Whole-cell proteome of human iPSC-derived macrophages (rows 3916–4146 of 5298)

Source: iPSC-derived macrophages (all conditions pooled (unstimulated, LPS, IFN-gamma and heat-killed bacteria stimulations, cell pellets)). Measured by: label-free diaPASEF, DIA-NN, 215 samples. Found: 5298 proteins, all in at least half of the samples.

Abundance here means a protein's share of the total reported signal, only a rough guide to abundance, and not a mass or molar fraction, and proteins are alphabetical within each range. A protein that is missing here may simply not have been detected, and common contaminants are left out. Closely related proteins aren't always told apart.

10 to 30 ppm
AAMP, Angio-associated migratory cell protein [Q13685]
ACTMAP, Actin maturation protease [Q5BKX5]
ADAM17, Disintegrin and metalloproteinase domain-containing protein 17 [P78536]
ADAM28, Disintegrin and metalloproteinase domain-containing protein 28 [Q9UKQ2]
ADO, 2-aminoethanethiol dioxygenase [Q96SZ5]
AFG2B, ATPase family gene 2 protein homolog B [Q9BVQ7]
AGAP3, Arf-GAP with GTPase, ANK repeat and PH domain-containing protein 3 [Q96P47]
AGPAT5, 1-acyl-sn-glycerol-3-phosphate acyltransferase epsilon [Q9NUQ2]
AKNA, Microtubule organization protein AKNA [Q7Z591]
ANAPC4, Anaphase-promoting complex subunit 4 [Q9UJX5]
ANKLE2, Ankyrin repeat and LEM domain-containing protein 2 [Q86XL3]
ANKRD17, Ankyrin repeat domain-containing protein 17 [O75179]
ANKZF1, tRNA endonuclease ANKZF1 [Q9H8Y5]
ARAP3, Arf-GAP with Rho-GAP domain, ANK repeat and PH domain-containing protein 3 [Q8WWN8]
ARFGEF1, Brefeldin A-inhibited guanine nucleotide-exchange protein 1 [Q9Y6D6]
ARPP19, cAMP-regulated phosphoprotein 19 [P56211]
ASH2L, Set1/Ash2 histone methyltransferase complex subunit ASH2 [Q9UBL3]
ATL2, Atlastin-2 [Q8NHH9]
ATM, Serine-protein kinase ATM [Q13315]
ATP6V0A2, V-type proton ATPase 116 kDa subunit a 2 [Q9Y487]
ATPAF1, ATP synthase mitochondrial F1 complex assembly factor 1 [Q5TC12]
ATRX, Transcriptional regulator ATRX [P46100]
AUH, Methylglutaconyl-CoA hydratase, mitochondrial [Q13825]
AVL9, Late secretory pathway protein AVL9 homolog [Q8NBF6]
BCAS2, Pre-mRNA-splicing factor SPF27 [O75934]
BCCIP, BRCA2 and CDKN1A-interacting protein [Q9P287]
BCL2L13, Bcl-2-like protein 13 [Q9BXK5]
BCS1L, Mitochondrial chaperone BCS1 [Q9Y276]
BOP1, Ribosome biogenesis protein BOP1 [Q14137]
BYSL, Bystin [Q13895]
CARD11, Caspase recruitment domain-containing protein 11 [Q9BXL7]
CARS2, Probable cysteine--tRNA ligase, mitochondrial [Q9HA77]
CASP6, Caspase-6 [P55212]
CCDC51, Mitochondrial potassium channel [Q96ER9]
CCDC91, Coiled-coil domain-containing protein 91 [Q7Z6B0]
CD4, T-cell surface glycoprotein CD4 [P01730]
CDC23, Cell division cycle protein 23 homolog [Q9UJX2]
CDK12, Cyclin-dependent kinase 12 [Q9NYV4]
CENPC, Centromere protein C [Q03188]
CGGBP1, CGG triplet repeat-binding protein 1 [Q9UFW8]
CHP1, Calcineurin B homologous protein 1 [Q99653]
CHUK, Inhibitor of nuclear factor kappa-B kinase subunit alpha [O15111]
CNBP, CCHC-type zinc finger nucleic acid binding protein [P62633]
CNOT9, CCR4-NOT transcription complex subunit 9 [Q92600]
COG6, Conserved oligomeric Golgi complex subunit 6 [Q9Y2V7]
COL12A1, Collagen alpha-1(XII) chain [Q99715]
COMMD3, COMM domain-containing protein 3 [Q9UBI1]
COQ8A, Atypical kinase COQ8A, mitochondrial [Q8NI60]
COX19, Cytochrome c oxidase assembly protein COX19 [Q49B96]
CRLF3, Cytokine receptor-like factor 3 [Q8IUI8]
CTBP2, C-terminal-binding protein 2 [P56545]
CTTNBP2NL, CTTNBP2 N-terminal-like protein [Q9P2B4]
CUL4A, Cullin-4A [Q13619]
CXCL2, C-X-C motif chemokine 2 [P19875]
DDX20, Probable ATP-dependent RNA helicase DDX20 [Q9UHI6]
DDX50, ATP-dependent RNA helicase DDX50 [Q9BQ39]
DECR2, Peroxisomal 2,4-dienoyl-CoA reductase [(3E)-enoyl-CoA-producing] [Q9NUI1]
DENND1A, DENN domain-containing protein 1A [Q8TEH3]
DENND1C, DENN domain-containing protein 1C [Q8IV53]
DHX8, ATP-dependent RNA helicase DHX8 [Q14562]
DMAP1, DNA methyltransferase 1-associated protein 1 [Q9NPF5]
DOCK1, Dedicator of cytokinesis protein 1 [Q14185]
EARS2, Nondiscriminating glutamyl-tRNA synthetase EARS2, mitochondrial [Q5JPH6]
ELMOD2, ELMO domain-containing protein 2 [Q8IZ81]
EPB41L1, Band 4.1-like protein 1 [Q9H4G0]
EXOSC3, Exosome complex component RRP40 [Q9NQT5]
EXOSC5, Exosome complex component RRP46 [Q9NQT4]
EXOSC7, Exosome complex component RRP42 [Q15024]
FAM118B, Protein FAM118B [Q9BPY3]
FAM120B, Constitutive coactivator of peroxisome proliferator-activated receptor gamma [Q96EK7]
FGR, Tyrosine-protein kinase Fgr [P09769]
FLAD1, FAD synthase [Q8NFF5]
FNDC3B, Fibronectin type III domain-containing protein 3B [Q53EP0]
FOS, Protein c-Fos [P01100]
FYCO1, FYVE and coiled-coil domain-containing protein 1 [Q9BQS8]
GABARAP, Gamma-aminobutyric acid receptor-associated protein [O95166]
GABPA, GA-binding protein alpha chain [Q06546]
GCC2, GRIP and coiled-coil domain-containing protein 2 [Q8IWJ2]
GFOD1, Glucose-fructose oxidoreductase domain-containing protein 1 [Q9NXC2]
GGA3, ADP-ribosylation factor-binding protein GGA3 [Q9NZ52]
GGACT, Gamma-glutamylaminecyclotransferase [Q9BVM4]
GGCX, Vitamin K-dependent gamma-carboxylase [P38435]
GNAI1, Guanine nucleotide-binding protein G(i) subunit alpha-1 [P63096]
GOLIM4, Golgi integral membrane protein 4 [O00461]
GOLPH3L, Golgi phosphoprotein 3-like [Q9H4A5]
GOSR2, Golgi SNAP receptor complex member 2 [O14653]
GPALPP1, GPALPP motifs-containing protein 1 [Q8IXQ4]
GPR108, Protein GPR108 [Q9NPR9]
GSK3A, Glycogen synthase kinase-3 alpha [P49840]
GTF2H3, General transcription factor IIH subunit 3 [Q13889]
HEATR1, HEAT repeat-containing protein 1 [Q9H583]
HGH1, Protein HGH1 homolog [Q9BTY7]
HRH4, Histamine H4 receptor [Q9H3N8]
HSD17B14, L-fucose dehydrogenase [Q9BPX1]
HSD17B7, 3-keto-steroid reductase/17-beta-hydroxysteroid dehydrogenase 7 [P56937]
IDUA, Alpha-L-iduronidase [P35475]
INTS11, Integrator complex subunit 11 [Q5TA45]
IQGAP3, Ras GTPase-activating-like protein IQGAP3 [Q86VI3]
IRF8, Interferon regulatory factor 8 [Q02556]
L2HGDH, L-2-hydroxyglutarate dehydrogenase, mitochondrial [Q9H9P8]
LANCL2, LanC-like protein 2 [Q9NS86]
LETMD1, LETM1 domain-containing protein 1 [Q6P1Q0]
LHPP, Phospholysine phosphohistidine inorganic pyrophosphate phosphatase [Q9H008]
LIG4, DNA ligase 4 [P49917]
LPGAT1, Acyl-CoA:lysophosphatidylglycerol acyltransferase 1 [Q92604]
LPIN2, Phosphatidate phosphatase LPIN2 [Q92539]
LRRFIP2, Leucine-rich repeat flightless-interacting protein 2 [Q9Y608]
LTN1, E3 ubiquitin-protein ligase listerin [O94822]
MACROD1, ADP-ribose glycohydrolase MACROD1 [Q9BQ69]
MCM2, DNA replication licensing factor MCM2 [P49736]
MCMBP, Mini-chromosome maintenance complex-binding protein [Q9BTE3]
MEAK7, MTOR-associated protein MEAK7 [Q6P9B6]
MED20, Mediator of RNA polymerase II transcription subunit 20 [Q9H944]
METTL26, Methyltransferase-like 26 [Q96S19]
MOV10, Helicase MOV-10 [Q9HCE1]
MRPL27, Large ribosomal subunit protein bL27m [Q9P0M9]
MRPL34, Large ribosomal subunit protein bL34m [Q9BQ48]
MRPS10, Small ribosomal subunit protein uS10m [P82664]
MSH6, DNA mismatch repair protein Msh6 [P52701]
MTA1, Metastasis-associated protein MTA1 [Q13330]
MTHFS, 5-formyltetrahydrofolate cyclo-ligase [P49914]
MYO1B, Unconventional myosin-Ib [O43795]
NAA35, N-alpha-acetyltransferase 35, NatC auxiliary subunit [Q5VZE5]
NBN, Nibrin [O60934]
NCOA4, Nuclear receptor coactivator 4 [Q13772]
NDUFAF5, Arginine-hydroxylase NDUFAF5, mitochondrial [Q5TEU4]
NIP7, 60S ribosome subunit biogenesis protein NIP7 homolog [Q9Y221]
NIPBL, Nipped-B-like protein [Q6KC79]
NKRF, NF-kappa-B-repressing factor [O15226]
NOL7, U3 small nucleolar RNA-associated protein NOL7 [Q9UMY1]
NOP16, Nucleolar protein 16 [Q9Y3C1]
NUDCD1, NudC domain-containing protein 1 [Q96RS6]
NUDT18, 8-oxo-dGDP phosphatase NUDT18 [Q6ZVK8]
ORMDL3/ORMDL1, ORM1-like protein 3 [Q8N138]
PAFAH2, Platelet-activating factor acetylhydrolase 2, cytoplasmic [Q99487]
PARP10, Protein mono-ADP-ribosyltransferase PARP10 [Q53GL7]
PCMTD1, Protein-L-isoaspartate O-methyltransferase domain-containing protein 1 [Q96MG8]
PDCL3, Phosducin-like protein 3 [Q9H2J4]
PDE6D, Retinal rod rhodopsin-sensitive cGMP 3',5'-cyclic phosphodiesterase subunit delta [O43924]
PDK1, [Pyruvate dehydrogenase (acetyl-transferring)] kinase isozyme 1, mitochondrial [Q15118]
PDRG1, p53 and DNA damage-regulated protein 1 [Q9NUG6]
PEAK3, Protein PEAK3 [Q6ZS72]
PHAX, Phosphorylated adapter RNA export protein [Q9H814]
PHKA2, Phosphorylase b kinase regulatory subunit alpha, liver isoform [P46019]
PIGO, GPI ethanolamine phosphate transferase 3, catalytic subunit [Q8TEQ8]
PIPOX, Peroxisomal sarcosine oxidase [Q9P0Z9]
PITPNM1, Membrane-associated phosphatidylinositol transfer protein 1 [O00562]
PKN2, Serine/threonine-protein kinase N2 [Q16513]
POGLUT1, Protein O-glucosyltransferase 1 [Q8NBL1]
PPP3CC, Serine/threonine-protein phosphatase 2B catalytic subunit gamma isoform [P48454]
PPP3R1, Calcineurin subunit B type 1 [P63098]
PRRC2B, Protein PRRC2B [Q5JSZ5]
RAB23, Ras-related protein Rab-23 [Q9ULC3]
RABGAP1L, Rab GTPase-activating protein 1-like [Q5R372]
RAP1GAP2, Rap1 GTPase-activating protein 2 [Q684P5]
RBBP5, Retinoblastoma-binding protein 5 [Q15291]
RBBP6, E3 ubiquitin-protein ligase RBBP6 [Q7Z6E9]
RBM22, Pre-mRNA-splicing factor RBM22 [Q9NW64]
RBM27, RNA-binding protein 27 [Q9P2N5]
RBM28, RNA-binding protein 28 [Q9NW13]
RBM34, RNA-binding protein 34 [P42696]
REEP4, Receptor expression-enhancing protein 4 [Q9H6H4]
RFLNB, Refilin-B [Q8N5W9]
RGL2, Ral guanine nucleotide dissociation stimulator-like 2 [O15211]
RHBDF2, Inactive rhomboid protein 2 [Q6PJF5]
RHOB, Rho-related GTP-binding protein RhoB [P62745]
RMC1, Regulator of MON1-CCZ1 complex [Q96DM3]
RNF114, E3 ubiquitin-protein ligase RNF114 [Q9Y508]
RPIA, Ribose-5-phosphate isomerase [P49247]
RPL7L1, Ribosomal protein uL30-like [Q6DKI1]
RSF1, Remodeling and spacing factor 1 [Q96T23]
RSRC2, Arginine/serine-rich coiled-coil protein 2 [Q7L4I2]
RWDD1, RWD domain-containing protein 1 [Q9H446]
SAMD9L, Sterile alpha motif domain-containing protein 9-like [Q8IVG5]
SDHC, Succinate dehydrogenase cytochrome b560 subunit, mitochondrial [Q99643]
SELENOT, Thioredoxin reductase-like selenoprotein T [P62341]
SGMS1, Phosphatidylcholine:ceramide cholinephosphotransferase 1 [Q86VZ5]
SIGLEC7, Sialic acid-binding Ig-like lectin 7 [Q9Y286]
SLC15A3, Solute carrier family 15 member 3 [Q8IY34]
SLC25A10, Mitochondrial dicarboxylate carrier [Q9UBX3]
SLC25A22, Mitochondrial glutamate carrier 1 [Q9H936]
SLC33A1, Acetyl-coenzyme A transporter 1 [O00400]
SLC7A5, Large neutral amino acids transporter small subunit 1 [Q01650]
SMARCC1, SWI/SNF complex subunit SMARCC1 [Q92922]
SMC2, Structural maintenance of chromosomes protein 2 [O95347]
SMC4, Structural maintenance of chromosomes protein 4 [Q9NTJ3]
SMG9, Nonsense-mediated mRNA decay factor SMG9 [Q9H0W8]
SPAG7, Sperm-associated antigen 7 [O75391]
SPG7, Mitochondrial inner membrane m-AAA protease component paraplegin [Q9UQ90]
SPIN1, Spindlin-1 [Q9Y657]
SQLE, Squalene monooxygenase [Q14534]
STX16, Syntaxin-16 [O14662]
SUGP2, SURP and G-patch domain-containing protein 2 [Q8IX01]
SUPV3L1, ATP-dependent RNA helicase SUPV3L1, mitochondrial [Q8IYB8]
TANK, TRAF family member-associated NF-kappa-B activator [Q92844]
TAOK1, Serine/threonine-protein kinase TAO1 [Q7L7X3]
TARBP2, RISC-loading complex subunit TARBP2 [Q15633]
TBC1D2B, TBC1 domain family member 2B [Q9UPU7]
TDP1, Tyrosyl-DNA phosphodiesterase 1 [Q9NUW8]
TFEB, Transcription factor EB [P19484]
THUMPD1, THUMP domain-containing protein 1 [Q9NXG2]
TIMP3, Metalloproteinase inhibitor 3 [P35625]
TMEM65, Transmembrane protein 65 [Q6PI78]
TMTC3, Protein O-mannosyl-transferase TMTC3 [Q6ZXV5]
TRAM1, Translocating chain-associated membrane protein 1 [Q15629]
TRIM38, E3 ubiquitin-protein ligase TRIM38 [O00635]
TRIM65, E3 ubiquitin-protein ligase TRIM65 [Q6PJ69]
TRIR, Telomerase RNA component interacting RNase [Q9BQ61]
TRMT112, Multifunctional methyltransferase subunit TRM112-like protein [Q9UI30]
TRMT2A, tRNA (uracil-5-)-methyltransferase homolog A [Q8IZ69]
TTC38, Tetratricopeptide repeat protein 38 [Q5R3I4]
UBE2F, NEDD8-conjugating enzyme UBE2F [Q969M7]
UBL4A, Ubiquitin-like protein 4A [P11441]
VNN1, Pantetheinase [O95497]
VPS28, Vacuolar protein sorting-associated protein 28 homolog [Q9UK41]
WASHC2C, WASH complex subunit 2C [Q9Y4E1]
WBP4, WW domain-binding protein 4 [O75554]
WDR18, WD repeat-containing protein 18 [Q9BV38]
WDR43, WD repeat-containing protein 43 [Q15061]
WDR45B, WD repeat domain phosphoinositide-interacting protein 3 [Q5MNZ6]
WDR47, WD repeat-containing protein 47 [O94967]
WDR70, WD repeat-containing protein 70 [Q9NW82]
WRNIP1, ATPase WRNIP1 [Q96S55]
XIAP, E3 ubiquitin-protein ligase XIAP [P98170]
XPC, DNA repair protein complementing XP-C cells [Q01831]
YES1, Tyrosine-protein kinase Yes [P07947]
YRDC, Threonylcarbamoyl-AMP synthase [Q86U90]
ZC3H7B, Zinc finger CCCH domain-containing protein 7B [Q9UGR2]
ZFYVE1, Zinc finger FYVE domain-containing protein 1 [Q9HBF4]
ZNF346, Zinc finger protein 346 [Q9UL40]
ZNF512, Zinc finger protein 512 [Q96ME7]